**Protein content of cultured mouse pancreatic islets (vehicle control) (rows 1–355 of 710)**

Pancreatic islets were isolated from mice and cultured for 24 hours with DMSO vehicle alone. They serve as the untreated reference in a study of islets exposed to thapsigargin, which blocks the ER calcium pump SERCA and triggers ER stress, with or without the antidiabetic drug metformin. Islets are mostly insulin-secreting beta cells, with fewer glucagon-producing alpha cells and other endocrine cell types.

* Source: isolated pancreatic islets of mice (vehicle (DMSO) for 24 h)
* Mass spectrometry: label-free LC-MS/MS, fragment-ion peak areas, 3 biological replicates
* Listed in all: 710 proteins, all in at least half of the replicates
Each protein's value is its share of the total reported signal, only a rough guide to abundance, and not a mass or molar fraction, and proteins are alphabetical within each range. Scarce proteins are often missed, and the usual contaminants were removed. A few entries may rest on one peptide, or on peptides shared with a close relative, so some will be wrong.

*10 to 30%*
gene_name,protein
Gcg,Pro-glucagon
Ins2,Insulin-2

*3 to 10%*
gene,name
H4c1,Histone H4
Iapp,Islet amyloid polypeptide
Ins1,Insulin-1

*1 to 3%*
gene,name
Atp5f1a,"ATP synthase F(1) complex subunit alpha, mitochondrial"
Atp5f1b,"ATP synthase F(1) complex catalytic subunit beta, mitochondrial"
Eef1a1,Elongation factor 1-alpha 1
Hadh,"Hydroxyacyl-coenzyme A dehydrogenase, mitochondrial"
Hsp90b1,Endoplasmin
Hspa5,Endoplasmic reticulum chaperone BiP
Pdia3,Protein disulfide-isomerase A3
Pkm,Pyruvate kinase PKM
Scg2,Secretogranin-2

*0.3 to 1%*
symbol,protein_name
Acly,ATP-citrate synthase
Aco2,"Aconitate hydratase, mitochondrial"
Aldoa,Fructose-bisphosphate aldolase A
Anxa5,Annexin A5
Atp2a2,Sarcoplasmic/endoplasmic reticulum calcium ATPase 2
Calm3,Calmodulin-3
Calr,Calreticulin
Chga,Chromogranin-A
Cpe,Carboxypeptidase E
Cyb5r3,NADH-cytochrome b5 reductase 3
Gapdh,Glyceraldehyde-3-phosphate dehydrogenase
Got2,"Aspartate aminotransferase, mitochondrial"
Hnrnpa2b1,Heterogeneous nuclear ribonucleoproteins A2/B1
Hspa8,Heat shock cognate 71 kDa protein
Hspd1,"60 kDa heat shock protein, mitochondrial"
Hyou1,Hypoxia up-regulated protein 1
Idh2,"Isocitrate dehydrogenase [NADP], mitochondrial"
Lman1,Protein ERGIC-53
Mdh1,"Malate dehydrogenase, cytoplasmic"
Mdh2,"Malate dehydrogenase, mitochondrial"
Nme2,Nucleoside diphosphate kinase B
P4hb,Protein disulfide-isomerase
Pcsk1n,ProSAAS
Pdia6,Protein disulfide-isomerase A6
Pebp1,Phosphatidylethanolamine-binding protein 1
Ppia,Peptidyl-prolyl cis-trans isomerase A
Prdx6,Peroxiredoxin-6
Slc25a3,Solute carrier family 25 member 3
Slc25a4,ADP/ATP translocase 1
Slc25a5,ADP/ATP translocase 2
Sod1,Superoxide dismutase [Cu-Zn]
Tuba1a,Tubulin alpha-1A chain

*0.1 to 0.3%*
symbol,protein
Acat1,"Acetyl-CoA acetyltransferase, mitochondrial"
Arf1,ADP-ribosylation factor 1
Atp2a3,Sarcoplasmic/endoplasmic reticulum calcium ATPase 3
Atp5f1c,"ATP synthase F(1) complex subunit gamma, mitochondrial"
Atp5pd,"ATP synthase peripheral stalk subunit d, mitochondrial"
Cfl1,Cofilin-1
Cltc,Clathrin heavy chain 1
Copa,Coatomer subunit alpha
Ddc,Aromatic-L-amino-acid decarboxylase
Ddost,Dolichyl-diphosphooligosaccharide--protein glycosyltransferase 48 kDa subunit
Dld,"Dihydrolipoyl dehydrogenase, mitochondrial"
Dpysl2,Dihydropyrimidinase-related protein 2
Dstn,Destrin
Eef2,Elongation factor 2
Eif5a,Eukaryotic translation initiation factor 5A-1
Eno1,Alpha-enolase
Ero1b,ERO1-like protein beta
Etfa,"Electron transfer flavoprotein subunit alpha, mitochondrial"
Etfb,Electron transfer flavoprotein subunit beta
Fam151a,Protein FAM151A
Fh,"Fumarate hydratase, mitochondrial"
Ganab,Neutral alpha-glucosidase AB
Gdi2,Rab GDP dissociation inhibitor beta
Glud1,"Glutamate dehydrogenase 1, mitochondrial"
H1-4,Histone H1.4
H2az2,Histone H2A.V
Hadhb,"Trifunctional enzyme subunit beta, mitochondrial"
Hba,Hemoglobin subunit alpha
Hbb-bs,Beta-globin
Hist1h2bp,Histone H2B type 1-P
Hmgb1,High mobility group protein B1
Hnrnpd,Heterogeneous nuclear ribonucleoprotein D0
Hnrnpk,Heterogeneous nuclear ribonucleoprotein K
Hsp90aa1,Heat shock protein HSP 90-alpha
Hsp90ab1,Heat shock protein HSP 90-beta
Hspa9,"Stress-70 protein, mitochondrial"
Hspe1,"10 kDa heat shock protein, mitochondrial"
Krt18,"Keratin, type I cytoskeletal 18"
Manf,Mesencephalic astrocyte-derived neurotrophic factor
Maob,Amine oxidase [flavin-containing] B
Mlec,Malectin
Ndufa4,Cytochrome c oxidase subunit NDUFA4
Nucb2,Nucleobindin-2
Pcsk2,Neuroendocrine convertase 2
Pdia4,Protein disulfide-isomerase A4
Pfn1,Profilin-1
Pgam1,Phosphoglycerate mutase 1
Pgk1,Phosphoglycerate kinase 1
Prdx1,Peroxiredoxin-1
Prdx2,Peroxiredoxin-2
Prdx5,"Peroxiredoxin-5, mitochondrial"
Prkcsh,Glucosidase 2 subunit beta
Pyy,Peptide YY
Rab27a,Ras-related protein Rab-27A
Rab2a,Ras-related protein Rab-2A
Rack1,Small ribosomal subunit protein RACK1
Rhoa,Transforming protein RhoA
Rpl13a,Large ribosomal subunit protein uL13
Rpl27,Large ribosomal subunit protein eL27
Rpl7,Large ribosomal subunit protein uL30
Rplp2,Large ribosomal subunit protein P2
Rps16,Small ribosomal subunit protein uS9
Rps25,Small ribosomal subunit protein eS25
Rps4x,Small ribosomal subunit protein eS4
Rpsa,Small ribosomal subunit protein uS2
Scg3,Secretogranin-3
Scgn,Secretagogin
Sec11a,Signal peptidase complex catalytic subunit SEC11A
Sec31a,Protein transport protein Sec31A
Suclg1,"Succinate--CoA ligase [ADP/GDP-forming] subunit alpha, mitochondrial"
Tpi1,Triosephosphate isomerase
Tubb4b,Tubulin beta-4B chain
Tubb5,Tubulin beta-5 chain
Uba52,Ubiquitin-ribosomal protein eL40 fusion protein
Uggt1,UDP-glucose:glycoprotein glucosyltransferase 1
Vcp,Transitional endoplasmic reticulum ATPase
Vdac1,Non-selective voltage-gated ion channel VDAC1
Vdac2,Non-selective voltage-gated ion channel VDAC2
Ywhae,14-3-3 protein epsilon
Ywhaq,14-3-3 protein theta
Ywhaz,14-3-3 protein zeta/delta

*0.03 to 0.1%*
gene,protein_name
Abat,"4-aminobutyrate aminotransferase, mitochondrial"
Actb,"Actin, cytoplasmic 1"
Adh1,Alcohol dehydrogenase 1
Ahcy,Adenosylhomocysteinase
Akr1b1,Aldo-keto reductase family 1 member B1
Aldh9a1,4-trimethylaminobutyraldehyde dehydrogenase
Anp32a,Acidic leucine-rich nuclear phosphoprotein 32 family member A
Anxa4,Annexin A4
Anxa6,Annexin A6
Arcn1,Coatomer subunit delta
Arf4,ADP-ribosylation factor 4
Arhgdia,Rho GDP-dissociation inhibitor 1
Atp1a1,Sodium/potassium-transporting ATPase subunit alpha-1
Atp5mf,"ATP synthase F(0) complex subunit f, mitochondrial"
Atp5mk,"ATP synthase F(0) complex subunit k, mitochondrial"
Atp5pf,"ATP synthase peripheral stalk subunit F6, mitochondrial"
Atp5po,"ATP synthase peripheral stalk subunit OSCP, mitochondrial"
Atp6v0a1,V-type proton ATPase 116 kDa subunit a 1
Atp6v0d1,V-type proton ATPase subunit d 1
Atp6v1a,V-type proton ATPase catalytic subunit A
Atp6v1b2,"V-type proton ATPase subunit B, brain isoform"
Atp6v1e1,V-type proton ATPase subunit E 1
Bpnt1,"3'(2'),5'-bisphosphate nucleotidase 1"
Cand1,Cullin-associated NEDD8-dissociated protein 1
Canx,Calnexin
Cct3,T-complex protein 1 subunit gamma
Cct4,T-complex protein 1 subunit delta
Cct8,T-complex protein 1 subunit theta
Chgb,Secretogranin-1
Cisd1,CDGSH iron-sulfur domain-containing protein 1
Ckb,Creatine kinase B-type
Cltb,Clathrin light chain B
Cnpy2,Protein canopy homolog 2
Copg1,Coatomer subunit gamma-1
Cox4i1,"Cytochrome c oxidase subunit 4 isoform 1, mitochondrial"
Cox6b1,Cytochrome c oxidase subunit 6B1
Cox7a2,"Cytochrome c oxidase subunit 7A2, mitochondrial"
Cs,"Citrate synthase, mitochondrial"
Ctsb,Cathepsin B
Ddx39b,Spliceosome RNA helicase Ddx39b
Dlst,"Dihydrolipoyllysine-residue succinyltransferase component of 2-oxoglutarate dehydrogenase complex, mitochondrial"
Dnajb11,DnaJ homolog subfamily B member 11
Echs1,"Enoyl-CoA hydratase, mitochondrial"
Eef1g,Elongation factor 1-gamma
Eif4a1,Eukaryotic initiation factor 4A-I
Eif4a2,Eukaryotic initiation factor 4A-II
Erp44,Endoplasmic reticulum resident protein 44
Esd,S-formylglutathione hydrolase
Fkbp11,Peptidyl-prolyl cis-trans isomerase FKBP11
Fkbp1a,Peptidyl-prolyl cis-trans isomerase FKBP1A
Flnb,Filamin-B
Fus,RNA-binding protein FUS
Gars1,Glycine--tRNA ligase
Gdi1,Rab GDP dissociation inhibitor alpha
Glo1,Lactoylglutathione lyase
Glrx,Glutaredoxin-1
Glul,Glutamine synthetase
Gmppb,Mannose-1-phosphate guanylyltransferase catalytic subunit beta
Gnai2,Guanine nucleotide-binding protein G(i) subunit alpha-2
Gnao1,Guanine nucleotide-binding protein G(o) subunit alpha
Gnb1,Guanine nucleotide-binding protein G(I)/G(S)/G(T) subunit beta-1
Gnb2,Guanine nucleotide-binding protein G(I)/G(S)/G(T) subunit beta-2
Gpd2,"Glycerol-3-phosphate dehydrogenase, mitochondrial"
Gsn,Gelsolin
Gsr,"Glutathione reductase, mitochondrial"
Gstm1,Glutathione S-transferase Mu 1
H1-3,Histone H1.3
H1-5,Histone H1.5
H2ax,Histone H2AX
Hadha,"Trifunctional enzyme subunit alpha, mitochondrial"
Hint1,Adenosine 5'-monophosphoramidase HINT1
Hnrnpa3,Heterogeneous nuclear ribonucleoprotein A3
Hnrnpab,Heterogeneous nuclear ribonucleoprotein A/B
Hnrnpc,Heterogeneous nuclear ribonucleoproteins C1/C2
Hnrnph1,Heterogeneous nuclear ribonucleoprotein H
Hnrnpm,Heterogeneous nuclear ribonucleoprotein M
Hnrnpu,Heterogeneous nuclear ribonucleoprotein U
Hspa4,Heat shock 70 kDa protein 4
Idh3a,"Isocitrate dehydrogenase [NAD] subunit alpha, mitochondrial"
Immt,MICOS complex subunit Mic60
Impa1,Inositol monophosphatase 1
Ivd,"Isovaleryl-CoA dehydrogenase, mitochondrial"
Krt7,"Keratin, type II cytoskeletal 7"
Krt8,"Keratin, type II cytoskeletal 8"
Lmna,Prelamin-A/C
Lrrc59,Leucine-rich repeat-containing protein 59
Macroh2a1,Core histone macro-H2A.1
Mtatp8,ATP synthase F(0) complex subunit 8
Mthfd1,"C-1-tetrahydrofolate synthase, cytoplasmic"
Naga,Alpha-N-acetylgalactosaminidase
Napa,Alpha-soluble NSF attachment protein
Ncl,Nucleolin
Ndufa10,"NADH dehydrogenase [ubiquinone] 1 alpha subcomplex subunit 10, mitochondrial"
Ndufs1,"NADH-ubiquinone oxidoreductase 75 kDa subunit, mitochondrial"
Ndufs3,"NADH dehydrogenase [ubiquinone] iron-sulfur protein 3, mitochondrial"
Ndufv1,"NADH dehydrogenase [ubiquinone] flavoprotein 1, mitochondrial"
Nsf,Vesicle-fusing ATPase
Pabpc1,Polyadenylate-binding protein 1
Pc,"Pyruvate carboxylase, mitochondrial"
Pcbp1,Poly(rC)-binding protein 1
Pcbp2,Poly(rC)-binding protein 2
Pck2,"Phosphoenolpyruvate carboxykinase [GTP], mitochondrial"
Pcsk1,Neuroendocrine convertase 1
Pdha1,"Pyruvate dehydrogenase E1 component subunit alpha, somatic form, mitochondrial"
Pdhb,"Pyruvate dehydrogenase E1 component subunit beta, mitochondrial"
Phb2,Prohibitin-2
Por,NADPH--cytochrome P450 reductase
Ppib,Peptidyl-prolyl cis-trans isomerase B
Ppy,Pancreatic polypeptide prohormone
Prdx3,"Thioredoxin-dependent peroxide reductase, mitochondrial"
Prkacb,cAMP-dependent protein kinase catalytic subunit beta
Prkar1a,cAMP-dependent protein kinase type I-alpha regulatory subunit
Prps1l3,Ribose-phosphate pyrophosphokinase 1
Psap,Prosaposin
Ptbp1,Polypyrimidine tract-binding protein 1
Ptges3,Prostaglandin E synthase 3
Ptms,Parathymosin
Ptpa,Serine/threonine-protein phosphatase 2A activator
Pura,Transcriptional activator protein Pur-alpha
Rab11b,Ras-related protein Rab-11B
Rab1a,Ras-related protein Rab-1A
Rab3a,Ras-related protein Rab-3A
Ran,GTP-binding nuclear protein Ran
Rpl12,Large ribosomal subunit protein uL11
Rpl13,Large ribosomal subunit protein eL13
Rpl15,Large ribosomal subunit protein eL15
Rpl17,Large ribosomal subunit protein uL22
Rpl18,Large ribosomal subunit protein eL18
Rpl18a,Large ribosomal subunit protein eL20
Rpl22,Large ribosomal subunit protein eL22
Rpl23,Large ribosomal subunit protein uL14
Rpl24,Large ribosomal subunit protein eL24
Rpl26,Large ribosomal subunit protein uL24
Rpl27a,Large ribosomal subunit protein uL15
Rpl30,Large ribosomal subunit protein eL30
Rpl4,Large ribosomal subunit protein uL4
Rpl6,Large ribosomal subunit protein eL6
Rpl9-ps6,Large ribosomal subunit protein uL6
Rplp0,Large ribosomal subunit protein uL10
Rplp1,Large ribosomal subunit protein P1
Rpn1,Dolichyl-diphosphooligosaccharide--protein glycosyltransferase subunit 1
Rpn2,Dolichyl-diphosphooligosaccharide--protein glycosyltransferase subunit 2
Rps10,Small ribosomal subunit protein eS10
Rps11,Small ribosomal subunit protein uS17
Rps13,Small ribosomal subunit protein uS15
Rps14,Small ribosomal subunit protein uS11
Rps17,Small ribosomal subunit protein eS17
Rps18-ps6,Small ribosomal subunit protein uS13
Rps2,Small ribosomal subunit protein uS5
Rps21,Small ribosomal subunit protein eS21
Rps26,Small ribosomal subunit protein eS26
Rps28,Small ribosomal subunit protein eS28
Rps3,Small ribosomal subunit protein uS3
Rps3a,Small ribosomal subunit protein eS1
Rps7,Small ribosomal subunit protein eS7
Rps8,Small ribosomal subunit protein eS8
Rps9,Small ribosomal subunit protein uS4
Sacm1l,Phosphatidylinositol-3-phosphatase SAC1
Sar1b,Small COPII coat GTPase SAR1B
Sars1,"Serine--tRNA ligase, cytoplasmic"
Scg5,Neuroendocrine protein 7B2
Sdf2l1,Stromal cell-derived factor 2-like protein 1
Sdha,"Succinate dehydrogenase [ubiquinone] flavoprotein subunit, mitochondrial"
Sdhb,"Succinate dehydrogenase [ubiquinone] iron-sulfur subunit, mitochondrial"
Sec23b,Protein transport protein Sec23B
Sfxn1,Sideroflexin-1
Slc25a12,"Electrogenic aspartate/glutamate antiporter SLC25A12, mitochondrial"
Slc30a8,Proton-coupled zinc antiporter SLC30A8
Sod2,"Superoxide dismutase [Mn], mitochondrial"
Spcs2,Signal peptidase complex subunit 2
Srsf3,Serine/arginine-rich splicing factor 3
St13,Hsc70-interacting protein
Sucla2,"Succinate--CoA ligase [ADP-forming] subunit beta, mitochondrial"
Surf4,Surfeit locus protein 4
Syp,Synaptophysin
Sytl4,Synaptotagmin-like protein 4
Tagln2,Transgelin-2
Taldo1,Transaldolase
Tmed10,Transmembrane emp24 domain-containing protein 10
Tmed7,Transmembrane emp24 domain-containing protein 7
Tmem65,Transmembrane protein 65
Tpd52,Tumor protein D52
Tpt1,Translationally-controlled tumor protein
Tuba4a,Tubulin alpha-4A chain
Tubb2a,Tubulin beta-2A chain
Tufm,"Elongation factor Tu, mitochondrial"
Txn,Thioredoxin
Uba1,Ubiquitin-like modifier-activating enzyme 1
Uqcrc1,"Cytochrome b-c1 complex subunit 1, mitochondrial"
Vapa,Vesicle-associated membrane protein-associated protein A
Vat1,Synaptic vesicle membrane protein VAT-1 homolog
Vdac3,Non-selective voltage-gated ion channel VDAC3
Ywhab,14-3-3 protein beta/alpha
Ywhah,14-3-3 protein eta

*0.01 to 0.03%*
gene,description
Actg1,"Actin, cytoplasmic 2"
Atp5pb,"ATP synthase peripheral stalk subunit b, mitochondrial"
Auh,"Methylglutaconyl-CoA hydratase, mitochondrial"
Copb1,Coatomer subunit beta
Copb2,Coatomer subunit beta'
Cope,Coatomer subunit epsilon
Dynll2,"Dynein light chain 2, cytoplasmic"
Eef1b,Elongation factor 1-beta
Ewsr1,RNA-binding protein EWS
Hnrnpl,Heterogeneous nuclear ribonucleoprotein L
Nap1l1,Nucleosome assembly protein 1-like 1
Nutf2,Nuclear transport factor 2
Pafah1b2,Platelet-activating factor acetylhydrolase IB subunit alpha2
Park7,Parkinson disease protein 7 homolog
Phb1,Prohibitin 1
Psma3,Proteasome subunit alpha type-3
Psme1,Proteasome activator complex subunit 1
Qdpr,Dihydropteridine reductase
Rab1b,Ras-related protein Rab-1B
Rpl11,Large ribosomal subunit protein uL5
Rpl3,Large ribosomal subunit protein uL3
Rpl31,Large ribosomal subunit protein eL31
Rpl35a,Large ribosomal subunit protein eL33
Sec13,Protein SEC13 homolog
Sfpq,"Splicing factor, proline- and glutamine-rich"
Sqor,"Sulfide:quinone oxidoreductase, mitochondrial"
Srsf1,Serine/arginine-rich splicing factor 1
Stip1,Stress-induced-phosphoprotein 1
Sub1,Activated RNA polymerase II transcriptional coactivator p15
Tkt,Transketolase
Tm9sf4,Transmembrane 9 superfamily member 4
Uso1,General vesicular transport factor p115
Wars1,"Tryptophan--tRNA ligase, cytoplasmic"
Ywhag,14-3-3 protein gamma

The hormones insulin, proglucagon and islet amyloid polypeptide lead the list, and secretory granule proteins such as chromogranin-A, secretogranin-2, carboxypeptidase E and proSAAS are also abundant. ER folding machinery is prominent, including endoplasmin, BiP, calreticulin and several protein disulfide-isomerases, in line with the heavy secretory load of beta cells. Energy enzymes such as mitochondrial ATP synthase subunits and the cytoplasmic and mitochondrial malate dehydrogenases also rank high.